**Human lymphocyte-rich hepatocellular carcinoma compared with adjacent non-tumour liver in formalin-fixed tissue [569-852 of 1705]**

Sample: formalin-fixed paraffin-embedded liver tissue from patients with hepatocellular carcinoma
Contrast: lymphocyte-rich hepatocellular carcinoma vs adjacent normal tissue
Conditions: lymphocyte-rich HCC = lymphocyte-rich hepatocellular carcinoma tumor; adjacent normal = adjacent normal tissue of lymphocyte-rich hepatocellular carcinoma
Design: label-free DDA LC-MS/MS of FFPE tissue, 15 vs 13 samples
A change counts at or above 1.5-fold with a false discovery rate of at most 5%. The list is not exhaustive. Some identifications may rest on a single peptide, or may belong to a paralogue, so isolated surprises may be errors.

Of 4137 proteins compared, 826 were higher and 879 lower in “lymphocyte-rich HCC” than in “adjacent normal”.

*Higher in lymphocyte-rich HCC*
RBM46 (Probable RNA-binding protein 46) [Q8TBY0]: 2.3×, 15/15 agree; TNPO3 (Transportin-3) [Q9Y5L0]: 2.3×, 15/15 agree; G6PD (Glucose-6-phosphate 1-dehydrogenase) [P11413]: 2.3×, 15/15 agree; TAGLN2 (Transgelin-2) [P37802]: 2.3×, 15/15 agree; TMPO (Lamina-associated polypeptide 2, isoform alpha) [P42166]: 2.3×, 15/15 agree; CARM1 (Histone-arginine methyltransferase CARM1) [Q86X55]: 2.3×, 15/15 agree; TUBB6 (Tubulin beta-6 chain) [Q9BUF5]: 2.3×, 15/15 agree; MOB1B (MOB kinase activator 1B) [Q7L9L4]: 2.3×, 15/15 agree; CSTF3 (Cleavage stimulation factor subunit 3) [Q12996]: 2.3×, 12/14 agree; FCGR1A (High affinity immunoglobulin gamma Fc receptor I) [P12314]: 2.3×, 11/14 agree; GSN (Gelsolin) [P06396]: 2.3×, 15/15 agree; NAGK (N-acetyl-D-glucosamine kinase) [Q9UJ70]: 2.3×, 15/15 agree; TOP2B (DNA topoisomerase 2-beta) [Q02880]: 2.3×, 14/15 agree; PDP1 ([Pyruvate dehydrogenase [acetyl-transferring]]-phosphatase 1, mitochondrial) [Q9P0J1]: 2.3×, 15/15 agree; NPL (N-acetylneuraminate lyase) [Q9BXD5]: 2.3×, 15/15 agree; HNRNPA0 (Heterogeneous nuclear ribonucleoprotein A0) [Q13151]: 2.3×, 15/15 agree; CTBP2 (C-terminal-binding protein 2) [P56545]: 2.3×, 13/14 agree; CDV3 (Protein CDV3 homolog) [Q9UKY7]: 2.3×, 15/15 agree; TOMM40L (Mitochondrial import receptor subunit TOM40B) [Q969M1]: 2.3×, 13/15 agree; RNMT (mRNA cap guanine-N(7) methyltransferase) [O43148]: 2.3×, 15/15 agree; TRNT1 (CCA tRNA nucleotidyltransferase 1, mitochondrial) [Q96Q11]: 2.3×, 15/15 agree; IGF2BP1 (Insulin-like growth factor 2 mRNA-binding protein 1) [Q9NZI8]: 2.3×, 13/15 agree; HKDC1 (Hexokinase HKDC1) [Q2TB90]: 2.3×, 15/15 agree; SF3A1 (Splicing factor 3A subunit 1) [Q15459]: 2.3×, 15/15 agree; NDUFAF1 (Complex I intermediate-associated protein 30, mitochondrial) [Q9Y375]: 2.3×, 14/15 agree; PAPSS1 (Bifunctional 3'-phosphoadenosine 5'-phosphosulfate synthase 1) [O43252]: 2.3×, 13/15 agree; MAPKAPK2 (MAP kinase-activated protein kinase 2) [P49137]: 2.3×, 15/15 agree; SAMHD1 (Deoxynucleoside triphosphate triphosphohydrolase SAMHD1) [Q9Y3Z3]: 2.3×, 15/15 agree; ANXA1 (Annexin A1) [P04083]: 2.3×, 15/15 agree; STAT1 (Signal transducer and activator of transcription 1-alpha/beta) [P42224]: 2.3×, 13/15 agree.
SLC25A12 (Electrogenic aspartate/glutamate antiporter SLC25A12, mitochondrial) [O75746]: 2.2×, 13/15 agree; CD109 (CD109 antigen) [Q6YHK3]: 2.2×, 13/13 agree; UBAP2L (Ubiquitin-associated protein 2-like) [Q14157]: 2.2×, 15/15 agree; CD68 (Macrosialin) [P34810]: 2.2×, 13/15 agree; UBE2I (SUMO-conjugating enzyme UBC9) [P63279]: 2.2×, 15/15 agree; RCC2 (Protein RCC2) [Q9P258]: 2.2×, 15/15 agree; RRM2B (Ribonucleoside-diphosphate reductase subunit M2 B) [Q7LG56]: 2.2×, 4/4 agree; PSME3 (Proteasome activator complex subunit 3) [P61289]: 2.2×, 15/15 agree; PFDN5 (Prefoldin subunit 5) [Q99471]: 2.2×, 14/15 agree; MSI2 (RNA-binding protein Musashi homolog 2) [Q96DH6]: 2.2×, 13/15 agree; CNOT1 (CCR4-NOT transcription complex subunit 1) [A5YKK6]: 2.2×, 15/15 agree; GATAD2B (Transcriptional repressor p66-beta) [Q8WXI9]: 2.2×, 14/15 agree; ABCD1 (ATP-binding cassette sub-family D member 1) [P33897]: 2.2×, 13/15 agree; NUP62 (Nuclear pore glycoprotein p62) [P37198]: 2.2×, 15/15 agree; DAZAP1 (DAZ-associated protein 1) [Q96EP5]: 2.2×, 15/15 agree; CSK (Tyrosine-protein kinase CSK) [P41240]: 2.2×, 15/15 agree; IGF2BP2 (Insulin-like growth factor 2 mRNA-binding protein 2) [Q9Y6M1]: 2.2×, 15/15 agree; RECQL (ATP-dependent DNA helicase Q1) [P46063]: 2.2×, 15/15 agree; SART3 (Spliceosome associated factor 3, U4/U6 recycling protein) [Q15020]: 2.2×, 15/15 agree; PSMD4 (26S proteasome non-ATPase regulatory subunit 4) [P55036]: 2.2×, 15/15 agree; DDX50 (ATP-dependent RNA helicase DDX50) [Q9BQ39]: 2.2×, 14/14 agree; FERMT3 (Fermitin family homolog 3) [Q86UX7]: 2.2×, 15/15 agree; ARHGDIB (Rho GDP-dissociation inhibitor 2) [P52566]: 2.2×, 15/15 agree; GCA (Grancalcin) [P28676]: 2.2×, 14/15 agree; GTF2I (General transcription factor II-I) [P78347]: 2.2×, 15/15 agree; PFDN2 (Prefoldin subunit 2) [Q9UHV9]: 2.2×, 15/15 agree; ITIH2 (Inter-alpha-trypsin inhibitor heavy chain H2) [P19823]: 2.2×, 15/15 agree; H2AZ1 (Histone H2A.Z) [P0C0S5]: 2.2×, 15/15 agree; WDR70 (WD repeat-containing protein 70) [Q9NW82]: 2.2×, 13/13 agree; ENTPD1 (Ectonucleoside triphosphate diphosphohydrolase 1) [P49961]: 2.2×, 14/14 agree.
MTR (Methionine synthase) [Q99707]: 2.2×, 15/15 agree; CLIC1 (Chloride intracellular channel protein 1) [O00299]: 2.2×, 15/15 agree; HLA-DRB1 (HLA class II histocompatibility antigen, DRB1 beta chain) [P01911]: 2.2×, 15/15 agree; INPP5D (Phosphatidylinositol 3,4,5-trisphosphate 5-phosphatase 1) [Q92835]: 2.2×, 13/15 agree; TRIM21 (E3 ubiquitin-protein ligase TRIM21) [P19474]: 2.1×, 15/15 agree; CAPN2 (Calpain-2 catalytic subunit) [P17655]: 2.1×, 14/15 agree; NUP98 (Nuclear pore complex protein Nup98-Nup96) [P52948]: 2.1×, 13/15 agree; NOSIP (Nitric oxide synthase-interacting protein) [Q9Y314]: 2.1×, 15/15 agree; GAR1 (H/ACA ribonucleoprotein complex subunit 1) [Q9NY12]: 2.1×, 15/15 agree; ALDH1A2 (Retinal dehydrogenase 2) [O94788]: 2.1×, 15/15 agree; GNL1 (Guanine nucleotide-binding protein-like 1) [P36915]: 2.1×, 15/15 agree; SART1 (U4/U6.U5 tri-snRNP-associated protein 1) [O43290]: 2.1×, 15/15 agree; PTBP1 (Polypyrimidine tract-binding protein 1) [P26599]: 2.1×, 15/15 agree; MRPS30 (Large ribosomal subunit protein mL65) [Q9NP92]: 2.1×, 14/15 agree; DRAP1 (Dr1-associated corepressor) [Q14919]: 2.1×, 15/15 agree; NASP (Nuclear autoantigenic sperm protein) [P49321]: 2.1×, 14/15 agree; MCM3 (DNA replication licensing factor MCM3) [P25205]: 2.1×, 15/15 agree; FBLN5 (Fibulin-5) [Q9UBX5]: 2.1×, 13/15 agree; MRPS7 (Small ribosomal subunit protein uS7m) [Q9Y2R9]: 2.1×, 15/15 agree; NUDT16L1 (Tudor-interacting repair regulator protein) [Q9BRJ7]: 2.1×, 13/15 agree; MYL9 (Myosin regulatory light polypeptide 9) [P24844]: 2.1×, 15/15 agree; PPP2R5D (Serine/threonine-protein phosphatase 2A 56 kDa regulatory subunit delta isoform) [Q14738]: 2.1×, 14/15 agree; H1-5 (Histone H1.5) [P16401]: 2.1×, 15/15 agree; AKAP8L (A-kinase anchor protein 8-like) [Q9ULX6]: 2.1×, 14/15 agree; MFAP4 (Microfibril-associated glycoprotein 4) [P55083]: 2.1×, 13/15 agree; DDX18 (ATP-dependent RNA helicase DDX18) [Q9NVP1]: 2.1×, 12/14 agree; TWF2 (Twinfilin-2) [Q6IBS0]: 2.1×, 15/15 agree; ARPC1B (Actin-related protein 2/3 complex subunit 1B) [O15143]: 2.1×, 15/15 agree; HDAC2 (Histone deacetylase 2) [Q92769]: 2.1×, 15/15 agree; CD93 (Complement component C1q receptor) [Q9NPY3]: 2.1×, 8/8 agree.
LAMA4 (Laminin subunit alpha-4) [Q16363]: 2.1×, 14/15 agree; PAAF1 (Proteasomal ATPase-associated factor 1) [Q9BRP4]: 2.1×, 12/14 agree; DGKA (Diacylglycerol kinase alpha) [P23743]: 2.1×, 14/14 agree; PNO1 (RNA-binding protein PNO1) [Q9NRX1]: 2.1×, 15/15 agree; WASF2 (Actin-binding protein WASF2) [Q9Y6W5]: 2.1×, 15/15 agree; GPNMB (Transmembrane glycoprotein NMB) [Q14956]: 2.1×, 13/15 agree; THEMIS2 (Protein THEMIS2) [Q5TEJ8]: 2.1×, 13/15 agree; AHCTF1 (Protein ELYS) [Q8WYP5]: 2.1×, 15/15 agree; PAK2 (Serine/threonine-protein kinase PAK 2) [Q13177]: 2.1×, 15/15 agree; LIG3 (DNA ligase 3) [P49916]: 2.1×, 14/15 agree; SRI (Sorcin) [P30626]: 2.1×, 15/15 agree; HMGA1 (High mobility group protein HMG-I/HMG-Y) [P17096]: 2.1×, 15/15 agree; HMGB2 (High mobility group protein B2) [P26583]: 2.1×, 14/15 agree; HAT1 (Histone acetyltransferase type B catalytic subunit) [O14929]: 2.1×, 14/15 agree; NUMA1 (Nuclear mitotic apparatus protein 1) [Q14980]: 2.1×, 13/15 agree; ACBD3 (Golgi resident protein GCP60) [Q9H3P7]: 2.1×, 15/15 agree; PRKDC (DNA-dependent protein kinase catalytic subunit) [P78527]: 2.1×, 15/15 agree; YTHDF3 (YTH domain-containing family protein 3) [Q7Z739]: 2.1×, 14/15 agree; HNRNPDL (Heterogeneous nuclear ribonucleoprotein D-like) [O14979]: 2.1×, 15/15 agree; SLC1A4 (Neutral amino acid transporter A) [P43007]: 2×, 12/14 agree; H2AX (Histone H2AX) [P16104]: 2×, 15/15 agree; CASP1 (Caspase-1) [P29466]: 2×, 15/15 agree; HSPA14 (Heat shock 70 kDa protein 14) [Q0VDF9]: 2×, 13/13 agree; SMARCA4 (SWI/SNF-related matrix-associated actin-dependent regulator of chromatin subfamily A member 4) [P51532]: 2×, 13/15 agree; CASP10 (Caspase-10) [Q92851]: 2×, 15/15 agree; SMARCA5 (SWI/SNF-related matrix-associated actin-dependent regulator of chromatin subfamily A member 5) [O60264]: 2×, 15/15 agree; MRE11 (Double-strand break repair protein MRE11) [P49959]: 2×, 15/15 agree; RFTN1 (Raftlin) [Q14699]: 2×, 15/15 agree; TAGLN (Transgelin) [Q01995]: 2×, 14/15 agree; LIMS1 (LIM and senescent cell antigen-like-containing domain protein 1) [P48059]: 2×, 15/15 agree.
CXorf38 (Uncharacterized protein CXorf38) [Q8TB03]: 2×, 15/15 agree; THBS2 (Thrombospondin-2) [P35442]: 2×, 12/15 agree; HNRNPL (Heterogeneous nuclear ribonucleoprotein L) [P14866]: 2×, 15/15 agree; ISG20 (Interferon-stimulated gene 20 kDa protein) [Q96AZ6]: 2×, 14/15 agree; CBLB (E3 ubiquitin-protein ligase CBL-B) [Q13191]: 2×, 15/15 agree; NCKAP1L (Nck-associated protein 1-like) [P55160]: 2×, 15/15 agree; OS9 (Protein OS-9) [Q13438]: 2×, 7/7 agree; DDX19B (ATP-dependent RNA helicase DDX19B) [Q9UMR2]: 2×, 14/15 agree; PIP4K2A (Phosphatidylinositol 5-phosphate 4-kinase type-2 alpha) [P48426]: 2×, 14/15 agree; LIN28B (Protein lin-28 homolog B) [Q6ZN17]: 2×, 15/15 agree; VCAN (Versican core protein) [P13611]: 2×, 13/15 agree; THSD4 (Thrombospondin type-1 domain-containing protein 4) [Q6ZMP0]: 2×, 14/15 agree; MTREX (Exosome RNA helicase MTR4) [P42285]: 2×, 14/15 agree; TIGAR (Fructose-2,6-bisphosphatase TIGAR) [Q9NQ88]: 2×, 15/15 agree; OAS3 (2'-5'-oligoadenylate synthase 3) [Q9Y6K5]: 2×, 14/15 agree; TRIP12 (E3 ubiquitin-protein ligase TRIP12) [Q14669]: 2×, 15/15 agree; RIC8A (Chaperone Ric-8A) [Q9NPQ8]: 2×, 14/15 agree; IMP3 (U3 small nucleolar ribonucleoprotein protein IMP3) [Q9NV31]: 2×, 14/15 agree; ANP32B (Acidic leucine-rich nuclear phosphoprotein 32 family member B) [Q92688]: 2×, 15/15 agree; MAP1S (Microtubule-associated protein 1S) [Q66K74]: 2×, 15/15 agree; PDCD4 (Programmed cell death protein 4) [Q53EL6]: 2×, 15/15 agree; SLC12A9 (Solute carrier family 12 member 9) [Q9BXP2]: 2×, 13/14 agree.

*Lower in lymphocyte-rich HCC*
ACAT2 (Acetyl-CoA acetyltransferase, cytosolic) [Q9BWD1]: 2.3×, 15/15 agree; PDZK1 (Na(+)/H(+) exchange regulatory cofactor NHE-RF3) [Q5T2W1]: 2.3×, 11/15 agree; KTN1 (Kinectin) [Q86UP2]: 2.3×, 15/15 agree; MGST2 (Microsomal glutathione S-transferase 2) [Q99735]: 2.3×, 15/15 agree; RRP9 (U3 small nucleolar RNA-interacting protein 2) [O43818]: 2.3×, 10/11 agree; ELP2 (Elongator complex protein 2) [Q6IA86]: 2.3×, 11/11 agree; FAHD2A (Oxaloacetate tautomerase FAHD2A, mitochondrial) [Q96GK7]: 2.3×, 15/15 agree; ESPN (Espin) [B1AK53]: 2.3×, 14/14 agree; SLC27A5 (Long-chain fatty acid transport protein 5) [Q9Y2P5]: 2.3×, 15/15 agree; CRYM (Ketimine reductase mu-crystallin) [Q14894]: 2.3×, 15/15 agree; D2HGDH (D-2-hydroxyglutarate dehydrogenase, mitochondrial) [Q8N465]: 2.3×, 15/15 agree; ABCB6 (ATP-binding cassette sub-family B member 6) [Q9NP58]: 2.3×, 8/8 agree; CAVIN2 (Caveolae-associated protein 2) [O95810]: 2.3×, 14/14 agree; SEC14L4 (SEC14-like protein 4) [Q9UDX3]: 2.3×, 15/15 agree; SEPHS2 (Selenide, water dikinase 2) [Q99611]: 2.3×, 15/15 agree; ACSM2A (Acyl-coenzyme A synthetase ACSM2A, mitochondrial) [Q08AH3]: 2.3×, 14/15 agree; UGT1A9 (UDP-glucuronosyltransferase 1A9) [O60656]: 2.3×, 15/15 agree; HSD17B12 (Very-long-chain 3-oxoacyl-CoA reductase) [Q53GQ0]: 2.3×, 15/15 agree; SARDH (Sarcosine dehydrogenase, mitochondrial) [Q9UL12]: 2.3×, 15/15 agree; SDHA (Succinate dehydrogenase [ubiquinone] flavoprotein subunit, mitochondrial) [P31040]: 2.3×, 15/15 agree; KMO (Kynurenine 3-monooxygenase) [O15229]: 2.3×, 14/15 agree; SLC27A2 (Long-chain fatty acid transport protein 2) [O14975]: 2.3×, 15/15 agree; SHMT1 (Serine hydroxymethyltransferase, cytosolic) [P34896]: 2.3×, 15/15 agree; PACSIN2 (Protein kinase C and casein kinase substrate in neurons protein 2) [Q9UNF0]: 2.3×, 15/15 agree; APOD (Apolipoprotein D) [P05090]: 2.3×, 14/15 agree; ABAT (4-aminobutyrate aminotransferase, mitochondrial) [P80404]: 2.3×, 15/15 agree; CYP4A11 (Cytochrome P450 4A11) [Q02928]: 2.3×, 15/15 agree.
ACADM (Medium-chain specific acyl-CoA dehydrogenase, mitochondrial) [P11310]: 2.3×, 15/15 agree; ALDH9A1 (4-trimethylaminobutyraldehyde dehydrogenase) [P49189]: 2.3×, 15/15 agree; LDHD (Probable D-lactate dehydrogenase, mitochondrial) [Q86WU2]: 2.3×, 15/15 agree; ALDH4A1 (Delta-1-pyrroline-5-carboxylate dehydrogenase, mitochondrial) [P30038]: 2.3×, 15/15 agree; LYRM1 (LYR motif-containing protein 1) [O43325]: 2.3×, 12/12 agree; PXMP2 (Peroxisomal membrane protein 2) [Q9NR77]: 2.3×, 12/15 agree; HMGCS2 (Hydroxymethylglutaryl-CoA synthase, mitochondrial) [P54868]: 2.3×, 15/15 agree; GALNS (N-acetylgalactosamine-6-sulfatase) [P34059]: 2.3×, 15/15 agree; SMC1A (Structural maintenance of chromosomes protein 1A) [Q14683]: 2.3×, 15/15 agree; AGPAT2 (1-acyl-sn-glycerol-3-phosphate acyltransferase beta) [O15120]: 2.3×, 15/15 agree; FMO2 (Flavin-containing monooxygenase 2) [Q99518]: 2.3×, 9/9 agree; ENOSF1 (Mitochondrial enolase superfamily member 1) [Q7L5Y1]: 2.3×, 14/15 agree; CYP2J2 (Cytochrome P450 2J2) [P51589]: 2.3×, 12/13 agree; GM2A (Ganglioside GM2 activator) [P17900]: 2.3×, 11/12 agree; MPC2 (Mitochondrial pyruvate carrier 2) [O95563]: 2.3×, 15/15 agree; ACAT1 (Acetyl-CoA acetyltransferase, mitochondrial) [P24752]: 2.3×, 15/15 agree; PHKG2 (Phosphorylase b kinase gamma catalytic chain, liver/testis isoform) [P15735]: 2.2×, 14/15 agree; MISP3 (Uncharacterized protein MISP3) [Q96FF7]: 2.2×, 5/5 agree; NAT2 (Arylamine N-acetyltransferase 2) [P11245]: 2.2×, 15/15 agree; STARD10 (START domain-containing protein 10) [Q9Y365]: 2.2×, 15/15 agree; SDSL (Serine dehydratase-like) [Q96GA7]: 2.2×, 15/15 agree; HACL1 (2-hydroxyacyl-CoA lyase 1) [Q9UJ83]: 2.2×, 15/15 agree; ACSM5 (Acyl-coenzyme A synthetase ACSM5, mitochondrial) [Q6NUN0]: 2.2×, 13/15 agree; MRPL40 (Large ribosomal subunit protein mL40) [Q9NQ50]: 2.2×, 15/15 agree; GDA (Guanine deaminase) [Q9Y2T3]: 2.2×, 15/15 agree; HNMT (Histamine N-methyltransferase) [P50135]: 2.2×, 15/15 agree; MTARC1 (Mitochondrial amidoxime-reducing component 1) [Q5VT66]: 2.2×, 13/14 agree.
MAOA (Amine oxidase [flavin-containing] A) [P21397]: 2.2×, 15/15 agree; AGMAT (Guanidino acid hydrolase, mitochondrial) [Q9BSE5]: 2.2×, 15/15 agree; PCCA (Propionyl-CoA carboxylase alpha chain, mitochondrial) [P05165]: 2.2×, 15/15 agree; CYP2D6 (Cytochrome P450 2D6) [P10635]: 2.2×, 15/15 agree; MTHFD1 (C-1-tetrahydrofolate synthase, cytoplasmic) [P11586]: 2.2×, 15/15 agree; CIDEB (Lipid transferase CIDEB) [Q9UHD4]: 2.2×, 15/15 agree; ENGASE (Cytosolic endo-beta-N-acetylglucosaminidase) [Q8NFI3]: 2.2×, 14/15 agree; CA2 (Carbonic anhydrase 2) [P00918]: 2.2×, 15/15 agree; ERG28 (Ergosterol biosynthetic protein 28 homolog) [Q9UKR5]: 2.2×, 15/15 agree; ALDH1L1 (Cytosolic 10-formyltetrahydrofolate dehydrogenase) [O75891]: 2.2×, 14/15 agree; SULT2A1 (Sulfotransferase 2A1) [Q06520]: 2.2×, 15/15 agree; ECM1 (Extracellular matrix protein 1) [Q16610]: 2.2×, 14/15 agree; DCTN3 (Dynactin subunit 3) [O75935]: 2.2×, 14/14 agree; XYLB (Xylulose kinase) [O75191]: 2.2×, 15/15 agree; CRYL1 (Lambda-crystallin homolog) [Q9Y2S2]: 2.2×, 15/15 agree; EIF4A3 (Eukaryotic initiation factor 4A-III) [P38919]: 2.2×, 15/15 agree; DMD (Dystrophin) [P11532]: 2.2×, 15/15 agree; SCP2 (Sterol carrier protein 2) [P22307]: 2.2×, 15/15 agree; LARS2 (Leucine--tRNA ligase, mitochondrial) [Q15031]: 2.2×, 15/15 agree; SLCO2B1 (Solute carrier organic anion transporter family member 2B1) [O94956]: 2.2×, 8/8 agree; ACO1 (Cytoplasmic aconitate hydratase) [P21399]: 2.2×, 15/15 agree; ADSS1 (Adenylosuccinate synthetase isozyme 1) [Q8N142]: 2.2×, 15/15 agree; MCAT (Malonyl-CoA-acyl carrier protein transacylase, mitochondrial) [Q8IVS2]: 2.2×, 12/15 agree; LRATD2 (Protein LRATD2) [Q96KN1]: 2.2×, 9/9 agree; MTTP (Microsomal triglyceride transfer protein large subunit) [P55157]: 2.2×, 15/15 agree; SDC4 (Syndecan-4) [P31431]: 2.2×, 14/15 agree; EPM2A (Laforin) [O95278]: 2.2×, 13/13 agree.
ANGPTL8 (Angiopoietin-like protein 8) [Q6UXH0]: 2.2×, 4/4 agree; PCCB (Propionyl-CoA carboxylase beta chain, mitochondrial) [P05166]: 2.2×, 15/15 agree; PIPOX (Peroxisomal sarcosine oxidase) [Q9P0Z9]: 2.2×, 15/15 agree; TST (Thiosulfate sulfurtransferase) [Q16762]: 2.2×, 15/15 agree; AIFM1 (Apoptosis-inducing factor 1, mitochondrial) [O95831]: 2.2×, 15/15 agree; HMGCL (Hydroxymethylglutaryl-CoA lyase, mitochondrial) [P35914]: 2.2×, 15/15 agree; GLDC (Glycine dehydrogenase (decarboxylating), mitochondrial) [P23378]: 2.2×, 14/15 agree; AGPAT3 (1-acyl-sn-glycerol-3-phosphate acyltransferase gamma) [Q9NRZ7]: 2.2×, 12/14 agree; ABHD14B (Putative protein-lysine deacylase ABHD14B) [Q96IU4]: 2.2×, 15/15 agree; KGD4 (Alpha-ketoglutarate dehydrogenase component 4) [P82909]: 2.2×, 15/15 agree; MGST1 (Microsomal glutathione S-transferase 1) [P10620]: 2.2×, 15/15 agree; PSMB7 (Proteasome subunit beta type-7) [Q99436]: 2.2×, 15/15 agree; ETFRF1 (Electron transfer flavoprotein regulatory factor 1) [Q6IPR1]: 2.2×, 14/15 agree; FXN (Frataxin, mitochondrial) [Q16595]: 2.2×, 15/15 agree; AADAC (Arylacetamide deacetylase) [P22760]: 2.2×, 14/15 agree; NDUFB10 (NADH dehydrogenase [ubiquinone] 1 beta subcomplex subunit 10) [O96000]: 2.2×, 13/15 agree; FGGY (FGGY carbohydrate kinase domain-containing protein) [Q96C11]: 2.1×, 15/15 agree; VPS18 (Vacuolar protein sorting-associated protein 18 homolog) [Q9P253]: 2.1×, 15/15 agree; NNT (NAD(P) transhydrogenase, mitochondrial) [Q13423]: 2.1×, 15/15 agree; HSD17B6 (17-beta-hydroxysteroid dehydrogenase type 6) [O14756]: 2.1×, 15/15 agree; AK4 (Adenylate kinase 4, mitochondrial) [P27144]: 2.1×, 15/15 agree; HSD17B13 (17-beta-hydroxysteroid dehydrogenase 13) [Q7Z5P4]: 2.1×, 13/15 agree; DMGDH (Dimethylglycine dehydrogenase, mitochondrial) [Q9UI17]: 2.1×, 15/15 agree; SOD1 (Superoxide dismutase [Cu-Zn]) [P00441]: 2.1×, 15/15 agree; PIK3CA (Phosphatidylinositol 4,5-bisphosphate 3-kinase catalytic subunit alpha isoform) [P42336]: 2.1×, 15/15 agree; AMT (Aminomethyltransferase, mitochondrial) [P48728]: 2.1×, 15/15 agree; CPT2 (Carnitine O-palmitoyltransferase 2, mitochondrial) [P23786]: 2.1×, 13/15 agree.
MSRA (Mitochondrial peptide methionine sulfoxide reductase) [Q9UJ68]: 2.1×, 15/15 agree; DHRS1 (Dehydrogenase/reductase SDR family member 1) [Q96LJ7]: 2.1×, 15/15 agree; IQCA1 (Dynein regulatory complex protein 11) [Q86XH1]: 2.1×, 14/15 agree; DLD (Dihydrolipoyl dehydrogenase, mitochondrial) [P09622]: 2.1×, 15/15 agree; COBLL1 (Cordon-bleu protein-like 1) [Q53SF7]: 2.1×, 14/15 agree; GCDH (Glutaryl-CoA dehydrogenase, mitochondrial) [Q92947]: 2.1×, 14/15 agree; AGXT (Alanine--glyoxylate aminotransferase) [P21549]: 2.1×, 15/15 agree; GOT2 (Aspartate aminotransferase, mitochondrial) [P00505]: 2.1×, 14/15 agree; UGT1A4 (UDP-glucuronosyltransferase 1A4) [P22310]: 2.1×, 15/15 agree; CYB5A (Cytochrome b5) [P00167]: 2.1×, 15/15 agree; RABEPK (Rab9 effector protein with kelch motifs) [Q7Z6M1]: 2.1×, 13/15 agree; ATP5PD (ATP synthase peripheral stalk subunit d, mitochondrial) [O75947]: 2.1×, 15/15 agree; TMEM65 (Transmembrane protein 65) [Q6PI78]: 2.1×, 12/14 agree; FCN3 (Ficolin-3) [O75636]: 2.1×, 12/12 agree; CA5A (Carbonic anhydrase 5A, mitochondrial) [P35218]: 2.1×, 15/15 agree; ALDH7A1 (Alpha-aminoadipic semialdehyde dehydrogenase) [P49419]: 2.1×, 15/15 agree; PRKAG1 (5'-AMP-activated protein kinase subunit gamma-1) [P54619]: 2.1×, 15/15 agree; DDC (Aromatic-L-amino-acid decarboxylase) [P20711]: 2.1×, 13/15 agree; CARHSP1 (Calcium-regulated heat-stable protein 1) [Q9Y2V2]: 2.1×, 15/15 agree; TTC36 (Tetratricopeptide repeat protein 36) [A6NLP5]: 2.1×, 14/15 agree; ETFB (Electron transfer flavoprotein subunit beta) [P38117]: 2.1×, 15/15 agree; ERGIC1 (Endoplasmic reticulum-Golgi intermediate compartment protein 1) [Q969X5]: 2.1×, 15/15 agree; ATP5F1D (ATP synthase F(1) complex subunit delta, mitochondrial) [P30049]: 2.1×, 15/15 agree; ARPC1A (Actin-related protein 2/3 complex subunit 1A) [Q92747]: 2.1×, 15/15 agree; MCEE (Methylmalonyl-CoA epimerase, mitochondrial) [Q96PE7]: 2.1×, 14/15 agree; ESD (S-formylglutathione hydrolase) [P10768]: 2.1×, 15/15 agree; MAOB (Amine oxidase [flavin-containing] B) [P27338]: 2.1×, 15/15 agree.
ACSF3 (Malonate--CoA ligase ACSF3, mitochondrial) [Q4G176]: 2.1×, 15/15 agree; LONP2 (Lon protease homolog 2, peroxisomal) [Q86WA8]: 2.1×, 14/15 agree; MRPS18A (Large ribosomal subunit protein mL66) [Q9NVS2]: 2.1×, 13/14 agree; FECH (Ferrochelatase, mitochondrial) [P22830]: 2.1×, 15/15 agree; PLPBP (Pyridoxal phosphate homeostasis protein) [O94903]: 2.1×, 15/15 agree; OCIAD2 (OCIA domain-containing protein 2) [Q56VL3]: 2.1×, 15/15 agree; GRHPR (Glyoxylate reductase/hydroxypyruvate reductase) [Q9UBQ7]: 2.1×, 15/15 agree.